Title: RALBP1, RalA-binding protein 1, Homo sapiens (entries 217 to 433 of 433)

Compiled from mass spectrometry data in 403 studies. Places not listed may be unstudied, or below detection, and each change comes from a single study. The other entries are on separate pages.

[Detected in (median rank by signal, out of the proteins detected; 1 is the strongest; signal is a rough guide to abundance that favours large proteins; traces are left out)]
MDA-MB-231-LM2 cells | #3700 of 5600 (1 study)
K562 cells | #4200 of 7300 (9 studies, middle half 3700 to 4400)
brain microvascular endothelial cells | #3800 of 5900 (2 studies, 2300 to 5300)
HaCaT cells | #4500 of 8400 (3 studies, 4500 to 4700)
AML cells | #4000 of 6600 (1 study)
PL-21 cells | #3700 of 5700 (1 study)
OCI-AML5 cells | #3800 of 5900 (1 study)
pancreatic neuroendocrine neoplasm | #4200 of 7000 (1 study)
DAOY cells | #4200 of 7000 (1 study)
Hs 578T cells | #3700 of 5500 (1 study)
substantia nigra | #3600 of 5200 (1 study)
BLM cells | #4400 of 7700 (1 study)
SW480 cells | #4400 of 7900 (5 studies, 3400 to 5700)
EBC-1 cells | #4200 of 7100 (1 study)
skin organoid epidermis | #4200 of 7100 (1 study)
HAP1 cells | #4200 of 7100 (8 studies, middle half 3700 to 4600)
SK-BR-3 cells | #3700 of 5600 (1 study)
Calu-3 cells | #4300 of 7400 (1 study)
NCI-H1975 cells | #4500 of 7900 (1 study)
BJ-5ta cells | #4000 of 6400 (1 study)
kidney cortex | #4000 of 6200 (1 study)
NB4 cells | #3900 of 6000 (1 study)
iPSC-derived cardiomyocytes | #4100 of 6500 (3 studies, 3600 to 4300)
differentiated neural progenitor cells | #3900 of 5900 (1 study)
HFFF2 cells (Homo sapiens with Human betaherpesvirus 5) | #4200 of 6800 (1 study)
iPSC-derived cardiac cells | #4300 of 6800 (1 study)
OV81.2 cells | #4400 of 7200 (1 study)
adrenal gland | #4300 of 6900 (2 studies, 4100 to 4600)
microglia | #4400 of 7200 (1 study)
A549 cells | #4700 of 8000 (9 studies, middle half 4000 to 5100)
enteroids | #4200 of 6300 (1 study)
KG-1a cells | #4000 of 6000 (1 study)
iPSC-derived microglia | #4300 of 6700 (2 studies, 4100 to 4500)
medulloblastoma | #4600 of 7700 (2 studies, 4000 to 5200)
SD-1 cells | #4000 of 5700 (1 study)
Huh7 cells (Homo sapiens with SARS coronavirus) | #4200 of 6500 (1 study)
U2OS cells | #4700 of 7800 (6 studies, 2800 to 5000)
Huh7 cells (Homo sapiens with Severe acute respiratory syndrome coronavirus 2) | #4600 of 7600 (1 study)
HaCaT cells (Homo sapiens with Human alphaherpesvirus 1) | #4300 of 6600 (1 study)
HCCLM3 cells | #4100 of 5800 (1 study)
cortical organoids | #4100 of 6100 (1 study)
colorectal tumor | #4800 of 8000 (2 studies, 4300 to 5300)
Ewing sarcoma cells | #4500 of 7300 (1 study)
GP2d cells | #4200 of 6200 (1 study)
HUVEC | #5000 of 8900 (2 studies, 4600 to 5400)
SIG-M5 cells | #4100 of 5800 (1 study)
SK-MEL-147 cells | #4800 of 8000 (1 study)
iPSC-derived dopaminergic neurons | #5000 of 8800 (1 study)
A-498 cells | #4600 of 7400 (1 study)
liver sinusoidal endothelial cells | #4400 of 6800 (1 study)
CD34+ hematopoietic stem/progenitor cells | #4500 of 7000 (1 study)
retinal pigment epithelium | #4600 of 7100 (1 study)
glioma stem cells | #5000 of 8500 (2 studies, 4700 to 5300)
D283 Med cells | #5300 of 9600 (1 study)
MEG-01 cells | #4700 of 7300 (2 studies, 4500 to 4900)
transplanted colon organoids | #4500 of 6700 (1 study)
H441 cells | #4800 of 7700 (2 studies, 4600 to 5100)
A549-ACE2 cells (Homo sapiens with Severe acute respiratory syndrome coronavirus 2) | #4400 of 6300 (1 study)
WM239A cells | #4700 of 7200 (1 study)
SK-N-BE(2) cells | #4800 of 7600 (1 study)
brain endothelial cells | #5100 of 8500 (1 study)
HMy2.C1R cells | #4900 of 7700 (1 study)
aortic endothelial cells | #5200 of 8600 (1 study)
fibroblasts (Homo sapiens with human cytomegalovirus) | #4500 of 6600 (1 study)
Merkel cell carcinoma xenograft tumor (Homo sapiens with Mus musculus) | #5800 of 11000 (1 study)
LNCaP cells | #4600 of 6600 (3 studies, 4200 to 6000)
HFFF2 cells | #4600 of 6700 (1 study)
PANC-1 cells | #5200 of 8500 (2 studies, 4600 to 5900)
HepG2 cells | #5000 of 7500 (8 studies, middle half 4000 to 5400)
medulloblastoma tumor | #5200 of 8300 (1 study)
PC-3 cells | #5500 of 9000 (1 study)
cerebral organoids | #4800 of 6800 (3 studies, 2800 to 5000)
OPM-2 cells | #5200 of 8100 (1 study)
iPSC-derived astrocytes (Homo sapiens with JC polyomavirus) | #5100 of 7600 (1 study)
HEK293 Flp-In cells | #5400 of 8400 (1 study)
U-87 MG cells | #5000 of 7400 (1 study)
lung endothelial cells | #5400 of 8500 (1 study)
kidney endothelial cells | #5400 of 8500 (1 study)
A375 cells | #5500 of 8600 (2 studies, 5400 to 5600)
cardiac endothelial cells | #5400 of 8400 (1 study)
MD55A3 cells | #5200 of 7700 (1 study)
NCI-H660 cells | #5800 of 9500 (1 study)
LP-1 cells | #5400 of 8100 (1 study)
liver endothelial cells | #5500 of 8400 (1 study)
cultured cancer cells | #5500 of 8300 (1 study)
blood outgrowth endothelial cells | #5600 of 8300 (1 study)
A549 cells (Homo sapiens with Influenza A virus) | #5800 of 8800 (2 studies, 5700 to 5900)
iPSC-derived macrophages | #6100 of 9100 (1 study)
T-REx-293 cells | #6100 of 8900 (1 study)

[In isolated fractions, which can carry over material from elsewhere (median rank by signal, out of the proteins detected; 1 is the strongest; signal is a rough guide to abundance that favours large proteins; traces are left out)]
PC-3 cells, membranes | #900 of 4600 (1 study)

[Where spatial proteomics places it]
cytosol | U2OS cells, NCI-H2009 cells, SGBS adipocytes
cytosol, including cytoskeleton | HCC827 cells, U251 cells
plasma membrane | THP-1 cells, iNeurons

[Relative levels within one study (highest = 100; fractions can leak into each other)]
HCC1937 cells 100, HCC1599 cells 74, SUM185PE cells 68, MDA-MB-453 cells 59, down to HCC2157 cells 32
RS4;11 cells 100, Kasumi-1 cells 93, MM6 cells 92, ME-1 cells 90, down to OCI-AML3 cells 37
COR-L24 cells 100, TT cells 33, KYSE-270 cells 19, SU.86.86 cells 8
SNU-182 cells 100, HLF cells 61, SNU-387 cells 58, HLE cells 50, down to HepG2 cells 13
SNU-182 cells 100, HLF cells 61, SNU-387 cells 57, HLE cells 50, down to HepG2 cells 13
fractions of HEK293T cells: whole 100, microsomes 71, REEP5-positive ER membrane vesicles 49
fractions of HEK293T cells: SEC61b-positive ER membrane vesicles 100, whole 29, microsomes 22

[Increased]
SARS-CoV-2 infection (24 h) vs mock — human Calu-3 cells — 1.3x (n=3)
FBL knockdown vs scrambled control, 48 h — cultured human cells — 1.3x (n=3)
FBL knockdown vs scrambled control, 96 h — cultured human cells — 1.5x (n=3)
embryoid body differentiation vs undifferentiated stem cells — embryoid bodies differentiated from human HS980 embryonic stem cells vs human HS980 embryonic stem cells — 1.5x (n=3)
polychromatophilic stage vs late basophilic stage — FACS-sorted erythroid cells from in vitro differentiation of human CD34+ hematopoietic stem and progenitor cells — 2x (n=4)
orthochromatic stage vs polychromatophilic stage — FACS-sorted erythroid cells from in vitro differentiation of human CD34+ hematopoietic stem and progenitor cells — 2.3x (n=4)
Ngn2-induced neurons (18 days) vs hiPSCs — human hiPSC-derived Ngn2-induced neurons vs human hiPSCs — 1.7x (n=2)
day 2 vs day 0 of neuronal differentiation — H9 human embryonic stem cells differentiating into induced neurons by NGN2 induction — 1.6x (n=2)
day 4 vs day 0 of neuronal differentiation — H9 human embryonic stem cells differentiating into induced neurons by NGN2 induction — 2.1x (n=2)
day 6 vs day 0 of neuronal differentiation — H9 human embryonic stem cells differentiating into induced neurons by NGN2 induction — 2.3x (n=2)
day 12 vs day 0 of neuronal differentiation — H9 human embryonic stem cells differentiating into induced neurons by NGN2 induction — 1.9x (n=2)
day 7 of neuronal induction vs undifferentiated iPSCs — human iPSC-derived cells carrying doxycycline-inducible NGN2, cultured feeder-free — 1.9x (n=3)
day 14 of neuronal induction vs undifferentiated iPSCs — human iPSC-derived cells carrying doxycycline-inducible NGN2, cultured feeder-free — 1.6x (n=3)
iPSC 201B7 vs parental dermal fibroblasts — human induced pluripotent stem cells 201B7 vs human dermal fibroblasts HDF1388 in culture — 1.5x (n=3)
long-term estrogen-deprived (LTED) cells in their own estrogen-free medium vs parental cells in normal medium — human MCF7 breast cancer cells — 1.5x (n=3)
long-term estrogen deprivation vs parental regular medium — human MCF7 breast cancer cells — 1.6x (n=3)
day 3 vs day 0 of neuronal induction, 2D culture — human ReNcell neural stem cells differentiated into neurons — 1.4x (n=2)
day 8 vs day 0 of neuronal induction, 2D culture — human ReNcell neural stem cells differentiated into neurons — 1.7x (n=2)
day 18 vs day 0 of neuronal induction, 2D culture — human ReNcell neural stem cells differentiated into neurons — 1.4x (n=2)
day 3 vs day 0 of neuronal induction, 3D culture — human ReNcell neural stem cells differentiated into neurons — 1.4x (n=2); this study has 2 more such comparisons
heterozygous USP7 knockout vs wild type, differentiated — human SH-SY5Y neuroblastoma cells — 1.6x (n=3)

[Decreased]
CR-1-31-B (10 nM, 36 h) vs DMSO — human A375 melanoma cells — 1.5x (n=4)
tubercidin vs DMSO, SARS-CoV infected — human A549-ACE2 cells — 1.6x (n=4)
c9+FTLD-TDP vs healthy control — brain tissue from human donors — 1.9x (n=10)
development group (neonates and infants) vs children and adults — brain microvessels isolated from post-mortem human cortex — 3.3x (n=10)
cortical organoids (IDMA medium) vs undifferentiated iPSCs — 10-week cortical organoids differentiated from human induced pluripotent stem cells vs human induced pluripotent stem cells (UCLiOO017-A-1 line) — 2.2x (n=3)
rosiglitazone vs solvent control — adipocytes differentiated in culture from stromal vascular fraction cells of human subcutaneous adipose tissue — 1.9x (n=7)
MLN4924 vs DMSO in cysteine-free medium — human HEK293T cells — 1.9x (n=4)
Torin2 (24 h) vs DMSO — human HMC3 microglial cells — 1.7x (n=3)
day 7 of differentiation vs day 0 iPSCs — human Ff-I01 iPSCs differentiated into hepatocyte-like cells in 2D culture — 1.4x (n=3)
day 11 of differentiation vs day 0 iPSCs — human Ff-I01 iPSCs differentiated into hepatocyte-like cells in 2D culture — 1.4x (n=3)
day 13 of differentiation vs day 0 iPSCs — human Ff-I01 iPSCs differentiated into hepatocyte-like cells in 2D culture — 1.6x (n=3)
day 17 of differentiation vs day 0 iPSCs — human Ff-I01 iPSCs differentiated into hepatocyte-like cells in 2D culture — 1.9x (n=2)
day 21 of differentiation vs day 0 iPSCs — human Ff-I01 iPSCs differentiated into hepatocyte-like cells in 2D culture — 1.8x (n=3)
vvDD-IL15 vaccinia virus infection vs mock — human PANC-1 pancreatic carcinoma cells — 1.3x (n=4)
H2O2 (5 min) vs untreated — chromatin fraction of human U2OS cells — 1.7x (n=4)
H2O2 (20 min) vs untreated — chromatin fraction of human U2OS cells — 2.3x (n=4)
H2O2 (60 min) vs untreated — chromatin fraction of human U2OS cells — 2.4x (n=4)

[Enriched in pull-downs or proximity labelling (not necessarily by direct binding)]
ARNTL pull-down vs IgG, enzalutamide-resistant 42D cells — RIME pull-downs from human 42D enzalutamide-resistant prostate cancer cells — quantified only in ARNTL 42D (n=4)
HA-SARS-CoV ORF9b pull-down vs control pull-down — anti-HA pull-downs from human A549 cells expressing HA-tagged viral proteins — quantified only in SARS ORF9b (n=4)
miniTurbo-CSNK1G1 (30 min biotin) vs miniTurbo-V5 alone (60 min biotin) — streptavidin pull-downs from human HEK293T cells — quantified only in CK1γ1 bait (n=3)
anti-AAK1 IP from wild-type vs AAK1 knockout cells — anti-AAK1 immunoprecipitates from human hTERT RPE1 cells — 27x (n=4)
ARNTL pull-down vs IgG, cells treated with enzalutamide for 48 h — RIME pull-downs from human LNCaP prostate cancer cells — 4.9x (n=4)
TYK2-TurboID vs TurboID-GFP-NES, no IFN-α2 — streptavidin pull-downs of biotinylated proteins from human MRC-5/hTERT lung fibroblasts expressing TurboID fusions — 4.3x (n=3)
TYK2-TurboID vs TurboID-GFP-NES, both with IFN-α2 for 20 min — streptavidin pull-downs of biotinylated proteins from human MRC-5/hTERT lung fibroblasts expressing TurboID fusions — 7.7x (n=3)
anti-BOLL pull-down vs IgG control pull-down — immunoprecipitates from oocyte-like cells differentiated from human H9 embryonic stem cells with BMP4 and BOLL overexpression — quantified only in anti-BOLL (n=2)

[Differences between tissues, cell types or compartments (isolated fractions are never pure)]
isolated cerebral vessels vs bulk cortical tissue — cortical brain tissue of healthy adult humans — 2.6x lower (n=4)
microsomes vs cell lysate — human HEK293T cells expressing cleavable epitope-tagged REEP5 — 1.5x lower (n=3)
HLE cells vs PH5CH hepatocytes — Homo sapiens — 2x higher (n=3)
HT-29 cells vs iPSCs — Homo sapiens — 1.4x lower (n=3)
nucleus vs whole cell input — human neural stem cells — 1.6x lower (n=4)
nucleus vs cytosol — human neural stem cells — 1.8x lower (n=4)
RKO cells vs iPSCs — Homo sapiens — 1.4x lower (n=3)

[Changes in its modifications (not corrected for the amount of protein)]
S10 phosphorylation (Q15311): 10% serum (10 min) vs untreated — human cardiac myocytes (HCM) in culture — 170x lower (n=4)
S11 phosphorylation (Q15311): 10% serum (10 min) vs untreated — human cardiac myocytes (HCM) in culture — 3.1x lower (n=4)
S11 phosphorylation (Q15311): 10% serum (10 min) vs untreated — human HaCaT cells — 18x lower (n=4)
S11 phosphorylation (Q15311): cisplatin for 24 h vs untreated, V5-CT45 cells — human OVCAR5 ovarian cancer cells — 2.6x lower (n=4)
S11 phosphorylation (Q15311): SCF (30 min) vs untreated — human skin-derived mast cells cultured from skin — 1.7x lower (n=3)
S11 phosphorylation (Q15311): SCF (30 min) vs untreated — human skin-derived mast cells cultured from foreskin tissue — 1.7x lower (n=3)
S29 phosphorylation (Q15311): Salmonella infection (30 min) vs uninfected — human HCT116 cells — 2.5x lower (n=3)
S29 phosphorylation (Q15311): Salmonella infection (2 h) vs uninfected — human HCT116 cells — 2.6x lower (n=3)
S29 phosphorylation (Q15311): calcium ionophore-derived EVs (30 min) vs PBS — human HMEC-1 microvascular endothelial cells — 1.5x lower (n=3)
S29 phosphorylation (Q15311): lipid-tethered Siglec-9 glycopolypeptide vs vehicle, both with LPS for 5 min — CMAS knockout THP-1 macrophages stimulated with LPS — 2.4x lower (n=3)
S30 phosphorylation (Q15311): Salmonella infection (30 min) vs uninfected — human HCT116 cells — 1.7x higher (n=3)
S30 phosphorylation (Q15311): Salmonella infection (2 h) vs uninfected — human HCT116 cells — 2.5x higher (n=3)
S30 phosphorylation (Q15311): cisplatin for 24 h vs untreated, V5 control cells — human OVCAR5 ovarian cancer cells — 2.3x higher (n=4)
S30 phosphorylation (Q15311): cisplatin for 24 h vs untreated, V5-CT45 cells — human OVCAR5 ovarian cancer cells — 2.9x higher (n=4)
S30 phosphorylation (Q15311): 2 µM rosiglitazone vs solvent control — differentiated human SGBS adipocytes at day 12 — 1.7x lower (n=4)
S30 phosphorylation (Q15311): differentiated adipocytes (solvent) vs preadipocytes — differentiated human SGBS adipocytes at day 12 vs human SGBS preadipocytes — 2x higher (n=4)
S34 phosphorylation (Q15311): SARS-CoV-2 infection (24 h) vs mock — human A549-ACE2 cells — 2.1x higher (n=3)
S34 phosphorylation (Q15311): orthochromatic stage vs polychromatophilic stage — FACS-sorted erythroid cells from in vitro differentiation of human CD34+ hematopoietic stem and progenitor cells — 4.7x lower (n=4)
S34 phosphorylation (Q15311): cisplatin for 24 h vs untreated, V5-CT45 cells — human OVCAR5 ovarian cancer cells — 2.2x higher (n=4)
S34 phosphorylation (Q15311): brigatinib (2.5 µM, 1 h) vs untreated — human OVCAR-8 ovarian cancer cells — 1.6x higher (n=3)
S34 phosphorylation (Q15311): brigatinib (2.5 µM, 24 h) vs untreated — human OVCAR-8 ovarian cancer cells — 1.7x higher (n=3)
S461 phosphorylation (Q15311): Salmonella infection (30 min) vs uninfected — human HCT116 cells — 1.7x higher (n=3)
S461 phosphorylation (Q15311): Salmonella infection (2 h) vs uninfected — human HCT116 cells — 1.8x higher (n=3)
S461 phosphorylation (Q15311): SCF (30 min) vs untreated — human skin-derived mast cells cultured from skin — 2.1x higher (n=3)
S461 phosphorylation (Q15311): SCF (30 min) vs untreated — human skin-derived mast cells cultured from foreskin tissue — 2.1x higher (n=3)
S463 phosphorylation (Q15311): CT45 siRNA vs control siRNA, carboplatin — human 59M ovarian cancer cells — 1.8x lower (n=4)
S463 phosphorylation (Q15311): SARS-CoV-2 infection (24 h) vs mock — human A549-ACE2 cells — 1.9x lower (n=3)
S463 phosphorylation (Q15311): 30 min anti-IgM stimulation vs unstimulated, both with DMSO solvent — human BL-2 Burkitt lymphoma cells — 1.9x lower (n=2)
S463 phosphorylation (Q15311): hydrocortisone (2.75 µM, 48 h) vs vehicle — human H1944 lung adenocarcinoma cells grown after hormone deprivation — 2.6x higher (n=3)
S463 phosphorylation (Q15311): MRTX1257 (24 h) vs DMSO — human NCI-H358 lung cancer cells — 1.4x higher (n=4)
S463 phosphorylation (Q15311): Salmonella infection (2 h) vs uninfected — human HCT116 cells — 1.5x higher (n=3)
S463 phosphorylation (Q15311): cisplatin for 24 h vs untreated, V5 control cells — human OVCAR5 ovarian cancer cells — 1.6x lower (n=4)
S463 phosphorylation (Q15311): vvDD-IL2 vaccinia virus infection vs mock — human PANC-1 pancreatic carcinoma cells — 2.5x lower (n=4)
S463 phosphorylation (Q15311): 10 µM L41 (72 h) vs untreated — human U251 glioblastoma cells — 1.6x higher (n=4)
S48 phosphorylation (Q15311): differentiated adipocytes (solvent) vs preadipocytes — differentiated human SGBS adipocytes at day 12 vs human SGBS preadipocytes — 2.5x higher (n=4)
S48 phosphorylation (Q15311): MRTX1257 (24 h) vs DMSO — human SW837 colorectal cancer cells — 1.5x higher (n=4)
S48 phosphorylation (Q15311): MRTX1257 (72 h) vs DMSO — human SW837 colorectal cancer cells — 2.5x higher (n=4)
S48 and/or S62 phosphorylation (Q15311): calcium ionophore-derived EVs (30 min) vs PBS — human HMEC-1 microvascular endothelial cells — 1.6x lower (n=3)
S62 phosphorylation (Q15311): MRTX1257 (24 h) vs DMSO — human NCI-H358 lung cancer cells — 1.3x higher (n=4)
S62 phosphorylation (Q15311): 2 µM rosiglitazone vs solvent control — differentiated human SGBS adipocytes at day 12 — 1.7x lower (n=4)
S62 phosphorylation (Q15311): differentiated adipocytes (solvent) vs preadipocytes — differentiated human SGBS adipocytes at day 12 vs human SGBS preadipocytes — 5.8x higher (n=4)
S645 phosphorylation (Q15311): CT45 siRNA vs control siRNA, untreated — human 59M ovarian cancer cells — 1.8x lower (n=4)
S645 phosphorylation (Q15311): 10% serum (10 min) vs untreated — human HepG2 cells — 2.4x lower (n=4)
S645 phosphorylation (Q15311): monkeypox virus infection (24 h) vs mock — human foreskin fibroblast HFF-1 cells — 1.7x lower (n=5)
S645 phosphorylation (Q15311): activation for 18 h vs unstimulated — human Jurkat T cells — 1.6x lower (n=3)
S645 phosphorylation (Q15311): brigatinib (2.5 µM, 24 h) vs untreated — human OVCAR-8 ovarian cancer cells — 1.5x higher (n=3)
S645 phosphorylation (Q15311): vvDD-IL2 vaccinia virus infection vs mock — human PANC-1 pancreatic carcinoma cells — 1.6x lower (n=4)
S645 phosphorylation (Q15311): USP7 inhibitor (2 h) vs untreated — human retinal pigment epithelial cells — 1.3x lower (n=3)
S645 phosphorylation (Q15311): USP7 inhibitor (4 h) vs untreated — human retinal pigment epithelial cells — 1.7x lower (n=2)
S645 phosphorylation (Q15311): okadaic acid vs untreated — human retinal pigment epithelial cells — 1.5x lower (n=3)
S92 phosphorylation (Q15311): MRTX1257 (24 h) vs DMSO — human SW837 colorectal cancer cells — 2.4x higher (n=4)
S92 phosphorylation (Q15311): MRTX1257 (72 h) vs DMSO — human SW837 colorectal cancer cells — 2.5x higher (n=4)
S92 and/or S93 phosphorylation (Q15311): USP7 inhibitor (4 h) vs untreated — human retinal pigment epithelial cells — 1.5x lower (n=2)
S92 and/or S93 phosphorylation (Q15311): okadaic acid vs untreated — human retinal pigment epithelial cells — 1.3x lower (n=3)
S92 and/or S93 phosphorylation (Q15311): DYRK1B-SFB overexpression (doxycycline, 36 h) vs DYRK1B control line — human RPE1 epithelial cells — 1.3x higher (n=2)
S92 and/or S93 phosphorylation (Q15311): kinase-dead DYRK1A(K188R)-SFB vs wild-type DYRK1A-SFB overexpression — human RPE-1 retinal pigment epithelial cells — 1.4x lower (n=4)
S92 and/or S93 phosphorylation (Q15311): 10 µM ALGERNON (72 h) vs untreated — human U251 glioblastoma cells — 1.7x lower (n=4)
T27 phosphorylation (Q15311): MRTX1257 (24 h) vs DMSO — human NCI-H358 lung cancer cells — 1.4x higher (n=4)
T27 phosphorylation (Q15311): Salmonella infection (30 min) vs uninfected — human HCT116 cells — 3.1x higher (n=3)
T27 phosphorylation (Q15311): Salmonella infection (2 h) vs uninfected — human HCT116 cells — 3x higher (n=3)
T27 phosphorylation (Q15311): MRTX1257 (24 h) vs DMSO — human MIA PaCa-2 pancreatic cancer cells — 1.3x higher (n=4)
T27 and/or S34 phosphorylation (Q15311): USP7 inhibitor (2 h) vs untreated — human retinal pigment epithelial cells — 1.7x lower (n=3)
T27 and/or S34 phosphorylation (Q15311): USP7 inhibitor (4 h) vs untreated — human retinal pigment epithelial cells — 3.2x lower (n=2)
T27 and/or S34 phosphorylation (Q15311): okadaic acid vs untreated — human retinal pigment epithelial cells — 2.6x lower (n=3)